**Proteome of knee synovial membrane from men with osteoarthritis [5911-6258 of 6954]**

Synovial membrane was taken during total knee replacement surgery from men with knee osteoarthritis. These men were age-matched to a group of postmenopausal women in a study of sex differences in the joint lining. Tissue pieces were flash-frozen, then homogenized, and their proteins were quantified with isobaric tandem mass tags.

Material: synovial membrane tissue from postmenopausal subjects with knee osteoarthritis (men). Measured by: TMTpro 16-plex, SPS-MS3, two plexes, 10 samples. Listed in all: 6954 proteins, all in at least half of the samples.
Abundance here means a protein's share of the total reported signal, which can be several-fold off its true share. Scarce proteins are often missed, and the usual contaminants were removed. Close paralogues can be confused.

PPIL2 (RING-type E3 ubiquitin-protein ligase PPIL2) [Q13356]; 6.6 ppm
TUBGCP4 (Gamma-tubulin complex component 4) [Q9UGJ1]; 6.6 ppm
PEX1 (Peroxisomal ATPase PEX1) [O43933]; 6.5 ppm
SMPD2 (Sphingomyelin phosphodiesterase 2) [O60906]; 6.5 ppm
NELFE (Negative elongation factor E) [P18615]; 6.5 ppm
ZC3H13 (Zinc finger CCCH domain-containing protein 13) [Q5T200]; 6.5 ppm
AP5S1 (AP-5 complex subunit sigma-1) [Q9NUS5]; 6.5 ppm
GEMIN2 (Gem-associated protein 2) [O14893]; 6.5 ppm
TUBB1 (Tubulin beta-1 chain) [Q9H4B7]; 6.5 ppm
NAA20 (N-alpha-acetyltransferase 20) [P61599]; 6.5 ppm
TLCD3A (TLC domain-containing protein 3A) [Q8TBR7]; 6.5 ppm
B3GNT2 (N-acetyllactosaminide beta-1,3-N-acetylglucosaminyltransferase 2) [Q9NY97]; 6.5 ppm
KRI1 (Protein KRI1 homolog) [Q8N9T8]; 6.5 ppm
TTC39C (Tetratricopeptide repeat protein 39C) [Q8N584]; 6.5 ppm
TTC7A (Tetratricopeptide repeat protein 7A) [Q9ULT0]; 6.5 ppm
RNF114 (E3 ubiquitin-protein ligase RNF114) [Q9Y508]; 6.5 ppm
GCFC2 (Intron Large complex component GCFC2) [P16383]; 6.5 ppm
ARHGAP30 (Rho GTPase-activating protein 30) [Q7Z6I6]; 6.4 ppm
MICALL2 (MICAL-like protein 2) [Q8IY33]; 6.4 ppm
ORC2 (Origin recognition complex subunit 2) [Q13416]; 6.4 ppm
NIPSNAP1 (Protein NipSnap homolog 1) [Q9BPW8]; 6.4 ppm
LYSMD2 (LysM and putative peptidoglycan-binding domain-containing protein 2) [Q8IV50]; 6.4 ppm
SP110 (Sp110 nuclear body protein) [Q9HB58]; 6.4 ppm
PLEKHM1 (Pleckstrin homology domain-containing family M member 1) [Q9Y4G2]; 6.4 ppm
MIEF1 (Mitochondrial dynamics protein MIEF1) [Q9NQG6]; 6.4 ppm
DSE (Dermatan-sulfate epimerase) [Q9UL01]; 6.4 ppm
KLHDC4 (Kelch domain-containing protein 4) [Q8TBB5]; 6.4 ppm
EXOC3L2 (Exocyst complex component 3-like protein 2) [Q2M3D2]; 6.4 ppm
TPRKB (EKC/KEOPS complex subunit TPRKB) [Q9Y3C4]; 6.4 ppm
MTUS2 (Microtubule-associated tumor suppressor candidate 2) [Q5JR59]; 6.4 ppm
SMIM13 (Small integral membrane protein 13) [P0DJ93]; 6.4 ppm
CD2BP2 (CD2 antigen cytoplasmic tail-binding protein 2) [O95400]; 6.4 ppm
HOPX (Homeodomain-only protein) [Q9BPY8]; 6.4 ppm
MOB4 (MOB-like protein phocein) [Q9Y3A3]; 6.4 ppm
TADA3 (Transcriptional adapter 3) [O75528]; 6.3 ppm
ODF2 (Outer dense fiber protein 2) [Q5BJF6]; 6.3 ppm
SHCBP1 (SHC SH2 domain-binding protein 1) [Q8NEM2]; 6.3 ppm
MAP3K6 (Mitogen-activated protein kinase kinase kinase 6) [O95382]; 6.3 ppm
RNASEH2C (Ribonuclease H2 subunit C) [Q8TDP1]; 6.3 ppm
POTEKP (Putative beta-actin-like protein 3) [Q9BYX7]; 6.3 ppm
BOLA3 (BolA-like protein 3) [Q53S33]; 6.3 ppm
FADS2 (Acyl-CoA 6-desaturase) [O95864]; 6.3 ppm
DENND5B (DENN domain-containing protein 5B) [Q6ZUT9]; 6.3 ppm
GEMIN6 (Gem-associated protein 6) [Q8WXD5]; 6.3 ppm
CREBBP (CREB-binding protein) [Q92793]; 6.3 ppm
GBP5 (Guanylate-binding protein 5) [Q96PP8]; 6.3 ppm
INSR (Insulin receptor) [P06213]; 6.3 ppm
PACS2 (Phosphofurin acidic cluster sorting protein 2) [Q86VP3]; 6.3 ppm
CHSY1 (Chondroitin sulfate synthase 1) [Q86X52]; 6.2 ppm
TMTC1 (Protein O-mannosyl-transferase TMTC1) [Q8IUR5]; 6.2 ppm
CHAD (Chondroadherin) [O15335]; 6.2 ppm
ITPKC (Inositol-trisphosphate 3-kinase C) [Q96DU7]; 6.2 ppm
ATPAF1 (ATP synthase mitochondrial F1 complex assembly factor 1) [Q5TC12]; 6.2 ppm
DHX32 (Putative pre-mRNA-splicing factor ATP-dependent RNA helicase DHX32) [Q7L7V1]; 6.2 ppm
RRN3 (RNA polymerase I-specific transcription initiation factor RRN3) [Q9NYV6]; 6.2 ppm
BRD3 (Bromodomain-containing protein 3) [Q15059]; 6.2 ppm
KCTD9 (BTB/POZ domain-containing protein KCTD9) [Q7L273]; 6.2 ppm
IFT88 (Intraflagellar transport protein 88 homolog) [Q13099]; 6.2 ppm
KTI12 (Protein KTI12 homolog) [Q96EK9]; 6.2 ppm
LRIG1 (Leucine-rich repeats and immunoglobulin-like domains protein 1) [Q96JA1]; 6.2 ppm
MBP (Myelin basic protein) [P02686]; 6.2 ppm
XIRP1 (Xin actin-binding repeat-containing protein 1) [Q702N8]; 6.1 ppm
CHPF2 (Chondroitin sulfate glucuronyltransferase) [Q9P2E5]; 6.1 ppm
OXSM (3-oxoacyl-[acyl-carrier-protein] synthase, mitochondrial) [Q9NWU1]; 6.1 ppm
THNSL1 (Threonine synthase-like 1) [Q8IYQ7]; 6.1 ppm
SMYD2 (N-lysine methyltransferase SMYD2) [Q9NRG4]; 6.1 ppm
PCDHB16 (Protocadherin beta-16) [Q9NRJ7]; 6.1 ppm
DNAJB5 (DnaJ homolog subfamily B member 5) [O75953]; 6.1 ppm
SLC9A1 (Sodium/hydrogen exchanger 1) [P19634]; 6.1 ppm
SPTBN4 (Spectrin beta chain, non-erythrocytic 4) [Q9H254]; 6.1 ppm
PANK2 (Pantothenate kinase 2, mitochondrial) [Q9BZ23]; 6.1 ppm
GNL2 (Nucleolar GTP-binding protein 2) [Q13823]; 6.1 ppm
PTPN21 (Tyrosine-protein phosphatase non-receptor type 21) [Q16825]; 6.1 ppm
SELENOF (Selenoprotein F) [O60613]; 6.1 ppm
SDHAF4 (Succinate dehydrogenase assembly factor 4, mitochondrial) [Q5VUM1]; 6.1 ppm
SRSF6 (Serine/arginine-rich splicing factor 6) [Q13247]; 6.1 ppm
PPP4R4 (Serine/threonine-protein phosphatase 4 regulatory subunit 4) [Q6NUP7]; 6 ppm
NCAPH (Condensin complex subunit 2) [Q15003]; 6 ppm
CLSTN1 (Calsyntenin-1) [O94985]; 6 ppm
FRMD4A (FERM domain-containing protein 4A) [Q9P2Q2]; 6 ppm
AFP (Alpha-fetoprotein) [P02771]; 6 ppm
RABIF (Guanine nucleotide exchange factor MSS4) [P47224]; 6 ppm
ANAPC10 (Anaphase-promoting complex subunit 10) [Q9UM13]; 6 ppm
ZNF622 (Cytoplasmic 60S subunit biogenesis factor ZNF622) [Q969S3]; 6 ppm
RELB (Transcription factor RelB) [Q01201]; 6 ppm
NEO1 (Neogenin) [Q92859]; 6 ppm
SENP1 (Sentrin-specific protease 1) [Q9P0U3]; 6 ppm
DYNC2I1 (Cytoplasmic dynein 2 intermediate chain 1) [Q8WVS4]; 6 ppm
MRPL23 (Large ribosomal subunit protein uL23m) [Q16540]; 6 ppm
STN1 (CST complex subunit STN1) [Q9H668]; 6 ppm
LIMK1 (LIM domain kinase 1) [P53667]; 6 ppm
LCAT (Phosphatidylcholine-sterol acyltransferase) [P04180]; 6 ppm
DOK3 (Docking protein 3) [Q7L591]; 6 ppm
ELP4 (Elongator complex protein 4) [Q96EB1]; 6 ppm
ZDHHC13 (Palmitoyltransferase ZDHHC13) [Q8IUH4]; 6 ppm
CD33 (Myeloid cell surface antigen CD33) [P20138]; 6 ppm
RPL22L1 (Ribosomal protein eL22-like) [Q6P5R6]; 5.9 ppm
SURF1 (Surfeit locus protein 1) [Q15526]; 5.9 ppm
ABI2 (Abl interactor 2) [Q9NYB9]; 5.9 ppm
PCDHB11 (Protocadherin beta-11) [Q9Y5F2]; 5.9 ppm
PLXNA4 (Plexin-A4) [Q9HCM2]; 5.9 ppm
SULF2 (Extracellular sulfatase Sulf-2) [Q8IWU5]; 5.9 ppm
TMEM179B (Transmembrane protein 179B) [Q7Z7N9]; 5.9 ppm
HSDL1 (Inactive hydroxysteroid dehydrogenase-like protein 1) [Q3SXM5]; 5.9 ppm
COX15 (Heme A synthase COX15) [Q7KZN9]; 5.9 ppm
ATP6AP2 (Renin receptor) [O75787]; 5.9 ppm
NADK (NAD kinase) [O95544]; 5.9 ppm
C15orf40 (UPF0235 protein C15orf40) [Q8WUR7]; 5.9 ppm
HEXD (Hexosaminidase D) [Q8WVB3]; 5.9 ppm
BMS1 (Ribosome biogenesis protein BMS1 homolog) [Q14692]; 5.9 ppm
RPL36A (Large ribosomal subunit protein eL42) [P83881]; 5.8 ppm
LAMTOR1 (Ragulator complex protein LAMTOR1) [Q6IAA8]; 5.8 ppm
PPAN (Suppressor of SWI4 1 homolog) [Q9NQ55]; 5.8 ppm
CNTN4 (Contactin-4) [Q8IWV2]; 5.8 ppm
UCKL1 (Uridine-cytidine kinase-like 1) [Q9NWZ5]; 5.8 ppm
TIA1 (Cytotoxic granule associated RNA binding protein TIA1) [P31483]; 5.8 ppm
KIAA0408 (Uncharacterized protein KIAA0408) [Q6ZU52]; 5.8 ppm
LIN9 (Protein lin-9 homolog) [Q5TKA1]; 5.8 ppm
BRD1 (Bromodomain-containing protein 1) [O95696]; 5.8 ppm
XIAP (E3 ubiquitin-protein ligase XIAP) [P98170]; 5.8 ppm
KIAA1191 (Putative monooxygenase p33MONOX) [Q96A73]; 5.8 ppm
CBS (Cystathionine beta-synthase) [P35520]; 5.7 ppm
SDHD (Succinate dehydrogenase [ubiquinone] cytochrome b small subunit, mitochondrial) [O14521]; 5.7 ppm
POMGNT2 (Protein O-linked-mannose beta-1,4-N-acetylglucosaminyltransferase 2) [Q8NAT1]; 5.7 ppm
IGSF6 (Immunoglobulin superfamily member 6) [O95976]; 5.7 ppm
METTL9 (Protein-L-histidine N-pros-methyltransferase) [Q9H1A3]; 5.7 ppm
TDRKH (Tudor and KH domain-containing protein) [Q9Y2W6]; 5.7 ppm
GDPGP1 (GDP-D-glucose phosphorylase 1) [Q6ZNW5]; 5.7 ppm
CHD1 (Chromodomain-helicase-DNA-binding protein 1) [O14646]; 5.7 ppm
VEZT (Vezatin) [Q9HBM0]; 5.7 ppm
TREM1 (Triggering receptor expressed on myeloid cells 1) [Q9NP99]; 5.7 ppm
BCL7C (B-cell CLL/lymphoma 7 protein family member C) [Q8WUZ0]; 5.7 ppm
P4HA3 (Prolyl 4-hydroxylase subunit alpha-3) [Q7Z4N8]; 5.7 ppm
NANP (N-acylneuraminate-9-phosphatase) [Q8TBE9]; 5.7 ppm
RAVER1 (Ribonucleoprotein PTB-binding 1) [Q8IY67]; 5.7 ppm
ITPKB (Inositol-trisphosphate 3-kinase B) [P27987]; 5.7 ppm
FRMD6 (FERM domain-containing protein 6) [Q96NE9]; 5.7 ppm
WASHC2A (WASH complex subunit 2A) [Q641Q2]; 5.7 ppm
MAP4K3 (Mitogen-activated protein kinase kinase kinase kinase 3) [Q8IVH8]; 5.7 ppm
LARP4 (La-related protein 4) [Q71RC2]; 5.7 ppm
NPHP1 (Nephrocystin-1) [O15259]; 5.6 ppm
PIGR (Polymeric immunoglobulin receptor) [P01833]; 5.6 ppm
LMBRD2 (G-protein coupled receptor-associated protein LMBRD2) [Q68DH5]; 5.6 ppm
ALDH3A1 (Aldehyde dehydrogenase, dimeric NADP-preferring) [P30838]; 5.6 ppm
MFSD1 (Lysosomal dipeptide transporter MFSD1) [Q9H3U5]; 5.6 ppm
TK1 (Thymidine kinase, cytosolic) [P04183]; 5.6 ppm
WASH6P (WAS protein family homolog 6) [Q9NQA3]; 5.6 ppm
COA5 (Cytochrome c oxidase assembly factor 5) [Q86WW8]; 5.6 ppm
KBTBD4 (Kelch repeat and BTB domain-containing protein 4) [Q9NVX7]; 5.6 ppm
PDSS2 (All trans-polyprenyl-diphosphate synthase PDSS2) [Q86YH6]; 5.6 ppm
UNG (Uracil-DNA glycosylase) [P13051]; 5.6 ppm
USP3 (Ubiquitin carboxyl-terminal hydrolase 3) [Q9Y6I4]; 5.6 ppm
WWC2 (Protein WWC2) [Q6AWC2]; 5.6 ppm
GFER (FAD-linked sulfhydryl oxidase ALR) [P55789]; 5.6 ppm
RBM45 (RNA-binding protein 45) [Q8IUH3]; 5.6 ppm
YIF1B (Protein YIF1B) [Q5BJH7]; 5.6 ppm
FAM210B (Protein FAM210B, mitochondrial) [Q96KR6]; 5.6 ppm
PCSK6 (Proprotein convertase subtilisin/kexin type 6) [P29122]; 5.6 ppm
AGPAT1 (1-acyl-sn-glycerol-3-phosphate acyltransferase alpha) [Q99943]; 5.6 ppm
TCF4 (Transcription factor 4) [P15884]; 5.6 ppm
NCS1 (Neuronal calcium sensor 1) [P62166]; 5.6 ppm
PLA2G12A (Group XIIA secretory phospholipase A2) [Q9BZM1]; 5.6 ppm
ABCB5 (ATP-binding cassette sub-family B member 5) [Q2M3G0]; 5.6 ppm
TPST2 (Protein-tyrosine sulfotransferase 2) [O60704]; 5.6 ppm
ECSCR (Endothelial cell-specific chemotaxis regulator) [Q19T08]; 5.5 ppm
IQGAP3 (Ras GTPase-activating-like protein IQGAP3) [Q86VI3]; 5.5 ppm
HLCS (Biotin--protein ligase) [P50747]; 5.5 ppm
RAB3B (Ras-related protein Rab-3B) [P20337]; 5.5 ppm
RC3H1 (Roquin-1) [Q5TC82]; 5.5 ppm
F5 (Coagulation factor V) [P12259]; 5.5 ppm
SEPHS2 (Selenide, water dikinase 2) [Q99611]; 5.5 ppm
HABP4 (Intracellular hyaluronan-binding protein 4) [Q5JVS0]; 5.5 ppm
DNAL1 (Dynein axonemal light chain 1) [Q4LDG9]; 5.5 ppm
LIG1 (DNA ligase 1) [P18858]; 5.5 ppm
EBF2 (Transcription factor COE2) [Q9HAK2]; 5.4 ppm
ATL2 (Atlastin-2) [Q8NHH9]; 5.4 ppm
RNF7 (RING-box protein 2) [Q9UBF6]; 5.4 ppm
MMRN1 (Multimerin-1) [Q13201]; 5.4 ppm
ERRFI1 (ERBB receptor feedback inhibitor 1) [Q9UJM3]; 5.4 ppm
NAGPA (N-acetylglucosamine-1-phosphodiester alpha-N-acetylglucosaminidase) [Q9UK23]; 5.4 ppm
GDPD3 (Lysophospholipase D GDPD3) [Q7L5L3]; 5.4 ppm
RUNX1 (Runt-related transcription factor 1) [Q01196]; 5.4 ppm
LEO1 (RNA polymerase-associated protein LEO1) [Q8WVC0]; 5.4 ppm
STARD5 (StAR-related lipid transfer protein 5) [Q9NSY2]; 5.4 ppm
TBC1D1 (TBC1 domain family member 1) [Q86TI0]; 5.4 ppm
TUBGCP6 (Gamma-tubulin complex component 6) [Q96RT7]; 5.4 ppm
TMEM131 (Transmembrane protein 131) [Q92545]; 5.4 ppm
FAM20C (Extracellular serine/threonine protein kinase FAM20C) [Q8IXL6]; 5.4 ppm
GASK1B (Golgi-associated kinase 1B) [Q6UWH4]; 5.4 ppm
PAXIP1 (PAX-interacting protein 1) [Q6ZW49]; 5.4 ppm
ZBTB11 (Zinc finger and BTB domain-containing protein 11) [O95625]; 5.3 ppm
RWDD4 (RWD domain-containing protein 4) [Q6NW29]; 5.3 ppm
RNF25 (E3 ubiquitin-protein ligase RNF25) [Q96BH1]; 5.3 ppm
TBCC (Tubulin-specific chaperone C) [Q15814]; 5.3 ppm
TANC1 (Protein TANC1) [Q9C0D5]; 5.3 ppm
HECW2 (E3 ubiquitin-protein ligase HECW2) [Q9P2P5]; 5.3 ppm
SERAC1 (Protein SERAC1) [Q96JX3]; 5.3 ppm
GPRIN3 (G protein-regulated inducer of neurite outgrowth 3) [Q6ZVF9]; 5.3 ppm
AAR2 (Protein AAR2 homolog) [Q9Y312]; 5.3 ppm
SLC41A3 (Solute carrier family 41 member 3) [Q96GZ6]; 5.3 ppm
TAF5 (Transcription initiation factor TFIID subunit 5) [Q15542]; 5.2 ppm
FLI1 (Friend leukemia integration 1 transcription factor) [Q01543]; 5.2 ppm
NDE1 (Nuclear distribution protein nudE homolog 1) [Q9NXR1]; 5.2 ppm
CEP76 (Centrosomal protein of 76 kDa) [Q8TAP6]; 5.2 ppm
OTULINL (Inactive ubiquitin thioesterase OTULINL) [Q9NUU6]; 5.2 ppm
STEEP1 (STING ER exit protein) [Q9H5V9]; 5.2 ppm
JUND (Transcription factor JunD) [P17535]; 5.2 ppm
SSBP3 (Single-stranded DNA-binding protein 3) [Q9BWW4]; 5.2 ppm
PLCB4 (1-phosphatidylinositol 4,5-bisphosphate phosphodiesterase beta-4) [Q15147]; 5.2 ppm
ASF1A (Histone chaperone ASF1A) [Q9Y294]; 5.2 ppm
FGD3 (FYVE, RhoGEF and PH domain-containing protein 3) [Q5JSP0]; 5.2 ppm
ARHGAP42 (Rho GTPase-activating protein 42) [A6NI28]; 5.2 ppm
CEP290 (Centrosomal protein of 290 kDa) [O15078]; 5.2 ppm
KIAA1143 (Uncharacterized protein KIAA1143) [Q96AT1]; 5.2 ppm
TCF20 (Transcription factor 20) [Q9UGU0]; 5.2 ppm
ITGAL (Integrin alpha-L) [P20701]; 5.2 ppm
ARAF (Serine/threonine-protein kinase A-Raf) [P10398]; 5.2 ppm
LBH (Protein LBH) [Q53QV2]; 5.1 ppm
CIAO2A (Cytosolic iron-sulfur assembly component 2A) [Q9H5X1]; 5.1 ppm
AKR1B15 (Aldo-keto reductase family 1 member B15) [C9JRZ8]; 5.1 ppm
SDK2 (Protein sidekick-2) [Q58EX2]; 5.1 ppm
ATPAF2 (ATP synthase mitochondrial F1 complex assembly factor 2) [Q8N5M1]; 5.1 ppm
NTN4 (Netrin-4) [Q9HB63]; 5.1 ppm
LIMS4 (LIM and senescent cell antigen-like-containing domain protein 4) [P0CW20]; 5.1 ppm
CTDNEP1 (CTD nuclear envelope phosphatase 1) [O95476]; 5.1 ppm
BRD2 (Bromodomain-containing protein 2) [P25440]; 5.1 ppm
ZNF22 (Zinc finger protein 22) [P17026]; 5.1 ppm
NR1D1 (Nuclear receptor subfamily 1 group D member 1) [P20393]; 5.1 ppm
SLC40A1 (Ferroportin) [Q9NP59]; 5.1 ppm
CYP2S1 (Cytochrome P450 2S1) [Q96SQ9]; 5.1 ppm
ARAP3 (Arf-GAP with Rho-GAP domain, ANK repeat and PH domain-containing protein 3) [Q8WWN8]; 5.1 ppm
DGKZ (Diacylglycerol kinase zeta) [Q13574]; 5.1 ppm
QPCTL (Glutaminyl-peptide cyclotransferase-like protein) [Q9NXS2]; 5.1 ppm
FAM185A (Protein FAM185A) [Q8N0U4]; 5.1 ppm
NYNRIN (Protein NYNRIN) [Q9P2P1]; 5 ppm
POLR1C (DNA-directed RNA polymerases I and III subunit RPAC1) [O15160]; 5 ppm
MAST2 (Microtubule-associated serine/threonine-protein kinase 2) [Q6P0Q8]; 5 ppm
FHIT (Bis(5'-adenosyl)-triphosphatase) [P49789]; 5 ppm
CCDC12 (Coiled-coil domain-containing protein 12) [Q8WUD4]; 5 ppm
BNIP3 (BCL2/adenovirus E1B 19 kDa protein-interacting protein 3) [Q12983]; 5 ppm
MYL6B (Myosin light chain 6B) [P14649]; 5 ppm
TMEM94 (Transmembrane protein 94) [Q12767]; 5 ppm
SMARCAD1 (SWI/SNF-related matrix-associated actin-dependent regulator of chromatin subfamily A containing DEAD/H box 1) [Q9H4L7]; 5 ppm
AKAP17A (A-kinase anchor protein 17A) [Q02040]; 5 ppm
HGF (Hepatocyte growth factor) [P14210]; 5 ppm
TTC17 (Tetratricopeptide repeat protein 17) [Q96AE7]; 5 ppm
CD302 (CD302 antigen) [Q8IX05]; 5 ppm
HPS6 (BLOC-2 complex member HPS6) [Q86YV9]; 5 ppm
PIGO (GPI ethanolamine phosphate transferase 3, catalytic subunit) [Q8TEQ8]; 5 ppm
MRPL10 (Large ribosomal subunit protein uL10m) [Q7Z7H8]; 5 ppm
PHF11 (PHD finger protein 11) [Q9UIL8]; 4.9 ppm
KATNA1 (Katanin p60 ATPase-containing subunit A1) [O75449]; 4.9 ppm
RHOC (Rho-related GTP-binding protein RhoC) [P08134]; 4.9 ppm
NSMCE1 (Non-structural maintenance of chromosomes element 1 homolog) [Q8WV22]; 4.9 ppm
LRRC45 (Leucine-rich repeat-containing protein 45) [Q96CN5]; 4.9 ppm
SORCS2 (VPS10 domain-containing receptor SorCS2) [Q96PQ0]; 4.9 ppm
ALKBH4 (Alpha-ketoglutarate-dependent dioxygenase alkB homolog 4) [Q9NXW9]; 4.9 ppm
CHRAC1 (Chromatin accessibility complex protein 1) [Q9NRG0]; 4.9 ppm
NKIRAS1 (NF-kappa-B inhibitor-interacting Ras-like protein 1) [Q9NYS0]; 4.9 ppm
PRG2 (Bone marrow proteoglycan) [P13727]; 4.9 ppm
PPTC7 (Protein phosphatase PTC7 homolog) [Q8NI37]; 4.9 ppm
GPC6 (Glypican-6) [Q9Y625]; 4.9 ppm
NXN (Nucleoredoxin) [Q6DKJ4]; 4.9 ppm
SIAE (Sialate O-acetylesterase) [Q9HAT2]; 4.9 ppm
PPP2R3A (Serine/threonine-protein phosphatase 2A regulatory subunit B'' subunit alpha) [Q06190]; 4.9 ppm
SLC17A5 (Sialin) [Q9NRA2]; 4.9 ppm
CLN8 (Protein CLN8) [Q9UBY8]; 4.9 ppm
MDK (Midkine) [P21741]; 4.9 ppm
TSTD1 (Thiosulfate:glutathione sulfurtransferase) [Q8NFU3]; 4.9 ppm
SSBP4 (Single-stranded DNA-binding protein 4) [Q9BWG4]; 4.9 ppm
SMG8 (Nonsense-mediated mRNA decay factor SMG8) [Q8ND04]; 4.9 ppm
NFYC (Nuclear transcription factor Y subunit gamma) [Q13952]; 4.8 ppm
ADGRA2 (Adhesion G protein-coupled receptor A2) [Q96PE1]; 4.8 ppm
EVC (EvC complex member EVC) [P57679]; 4.8 ppm
PYROXD1 (Pyridine nucleotide-disulfide oxidoreductase domain-containing protein 1) [Q8WU10]; 4.8 ppm
REPS2 (RalBP1-associated Eps domain-containing protein 2) [Q8NFH8]; 4.8 ppm
TRIM16 (Tripartite motif-containing protein 16) [O95361]; 4.8 ppm
MIGA1 (Mitoguardin 1) [Q8NAN2]; 4.8 ppm
PLEKHF2 (Pleckstrin homology domain-containing family F member 2) [Q9H8W4]; 4.8 ppm
FMO4 (Dimethylaniline monooxygenase [N-oxide-forming] 4) [P31512]; 4.8 ppm
MCOLN1 (Mucolipin-1) [Q9GZU1]; 4.8 ppm
NFAT5 (Nuclear factor of activated T-cells 5) [O94916]; 4.8 ppm
ZGPAT (Zinc finger CCCH-type with G patch domain-containing protein) [Q8N5A5]; 4.8 ppm
PTPN14 (Tyrosine-protein phosphatase non-receptor type 14) [Q15678]; 4.8 ppm
PTRH1 (Peptidyl-tRNA hydrolase) [Q86Y79]; 4.8 ppm
DOHH (Deoxyhypusine hydroxylase) [Q9BU89]; 4.8 ppm
CAMP (Cathelicidin antimicrobial peptide) [P49913]; 4.8 ppm
ZNF512B (Zinc finger protein 512B) [Q96KM6]; 4.8 ppm
CEP350 (Centrosome-associated protein 350) [Q5VT06]; 4.8 ppm
FILIP1 (Filamin-A-interacting protein 1) [Q7Z7B0]; 4.8 ppm
MLF2 (Myeloid leukemia factor 2) [Q15773]; 4.8 ppm
VPS72 (Vacuolar protein sorting-associated protein 72 homolog) [Q15906]; 4.8 ppm
SPTLC3 (Serine palmitoyltransferase 3) [Q9NUV7]; 4.8 ppm
FBXO45 (F-box/SPRY domain-containing protein 1) [P0C2W1]; 4.8 ppm
GID8 (Glucose-induced degradation protein 8 homolog) [Q9NWU2]; 4.7 ppm
MPHOSPH8 (M-phase phosphoprotein 8) [Q99549]; 4.7 ppm
RETREG3 (Reticulophagy regulator 3) [Q86VR2]; 4.7 ppm
WDR24 (GATOR2 complex protein WDR24) [Q96S15]; 4.7 ppm
SFXN2 (Sideroflexin-2) [Q96NB2]; 4.7 ppm
PDF (Peptide deformylase, mitochondrial) [Q9HBH1]; 4.7 ppm
TRIM8 (E3 ubiquitin-protein ligase TRIM8) [Q9BZR9]; 4.7 ppm
ADCK1 (AarF domain-containing protein kinase 1) [Q86TW2]; 4.7 ppm
EIF2AK3 (Eukaryotic translation initiation factor 2-alpha kinase 3) [Q9NZJ5]; 4.7 ppm
GSKIP (GSK3B-interacting protein) [Q9P0R6]; 4.7 ppm
GSTM1 (Glutathione S-transferase Mu 1) [P09488]; 4.7 ppm
CYTH1 (Cytohesin-1) [Q15438]; 4.7 ppm
TIMM10B (Mitochondrial import inner membrane translocase subunit Tim10 B) [Q9Y5J6]; 4.7 ppm
NUP210 (Nuclear pore membrane glycoprotein 210) [Q8TEM1]; 4.7 ppm
SMG7 (Nonsense-mediated mRNA decay factor SMG7) [Q92540]; 4.7 ppm
NECTIN3 (Nectin-3) [Q9NQS3]; 4.7 ppm
URGCP (Up-regulator of cell proliferation) [Q8TCY9]; 4.7 ppm
CIZ1 (Cip1-interacting zinc finger protein) [Q9ULV3]; 4.7 ppm
MILR1 (Allergin-1) [Q7Z6M3]; 4.7 ppm
LIN7C (Protein lin-7 homolog C) [Q9NUP9]; 4.6 ppm
SMAD3 (Mothers against decapentaplegic homolog 3) [P84022]; 4.6 ppm
HPGD (15-hydroxyprostaglandin dehydrogenase [NAD(+)]) [P15428]; 4.6 ppm
DLX3 (Homeobox protein DLX-3) [O60479]; 4.6 ppm
SLC38A2 (Sodium-coupled neutral amino acid symporter 2) [Q96QD8]; 4.6 ppm
GP1BA (Platelet glycoprotein Ib alpha chain) [P07359]; 4.6 ppm
DYNLT3 (Dynein light chain Tctex-type 3) [P51808]; 4.6 ppm
PHKG2 (Phosphorylase b kinase gamma catalytic chain, liver/testis isoform) [P15735]; 4.6 ppm
TTC9 (Tetratricopeptide repeat protein 9A) [Q92623]; 4.6 ppm
FAM118A (Protein FAM118A) [Q9NWS6]; 4.6 ppm
DDX59 (Probable ATP-dependent RNA helicase DDX59) [Q5T1V6]; 4.6 ppm
PNPLA7 (Patatin-like phospholipase domain-containing protein 7) [Q6ZV29]; 4.6 ppm
ADAM12 (Disintegrin and metalloproteinase domain-containing protein 12) [O43184]; 4.6 ppm
RPP38 (Ribonuclease P protein subunit p38) [P78345]; 4.6 ppm
BRPF1 (Peregrin) [P55201]; 4.6 ppm
HIRA (Protein HIRA) [P54198]; 4.6 ppm
MMAB (Corrinoid adenosyltransferase MMAB) [Q96EY8]; 4.6 ppm
GPKOW (G-patch domain and KOW motifs-containing protein) [Q92917]; 4.6 ppm
HLA-F (HLA class I histocompatibility antigen, alpha chain F) [P30511]; 4.5 ppm
ZNF787 (Zinc finger protein 787) [Q6DD87]; 4.5 ppm
TUBA8 (Tubulin alpha-8 chain) [Q9NY65]; 4.5 ppm
TMUB1 (Transmembrane and ubiquitin-like domain-containing protein 1) [Q9BVT8]; 4.5 ppm
DSG2 (Desmoglein-2) [Q14126]; 4.5 ppm
SYNGR1 (Synaptogyrin-1) [O43759]; 4.5 ppm
CDC42EP2 (Cdc42 effector protein 2) [O14613]; 4.5 ppm
SLC25A21 (Mitochondrial 2-oxodicarboxylate carrier) [Q9BQT8]; 4.5 ppm
BANK1 (B-cell scaffold protein with ankyrin repeats) [Q8NDB2]; 4.5 ppm
SLC7A6 (Y+L amino acid transporter 2) [Q92536]; 4.5 ppm
HYPK (Huntingtin-interacting protein K) [Q9NX55]; 4.5 ppm
WNT5A (Protein Wnt-5a) [P41221]; 4.5 ppm
CDC123 (Translation initiation factor eIF2 assembly protein) [O75794]; 4.5 ppm
MIB2 (E3 ubiquitin-protein ligase MIB2) [Q96AX9]; 4.5 ppm
BUD23 (18S rRNA (guanine-N(7))-methyltransferase) [O43709]; 4.5 ppm
DSTYK (Dual serine/threonine and tyrosine protein kinase) [Q6XUX3]; 4.5 ppm
GTF2H2 (General transcription factor IIH subunit 2) [Q13888]; 4.5 ppm